**LOC116412419 (Urokinase plasminogen activator surface receptor), Xenopus tropicalis**

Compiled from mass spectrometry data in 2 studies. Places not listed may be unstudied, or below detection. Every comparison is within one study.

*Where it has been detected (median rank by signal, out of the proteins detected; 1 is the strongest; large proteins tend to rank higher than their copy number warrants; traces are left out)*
  stratum corneum	rank 190 of 290 (1 study)
  toe tip	rank 1100 of 2300 (1 study)
  back skin	rank 1300 of 2100 (1 study)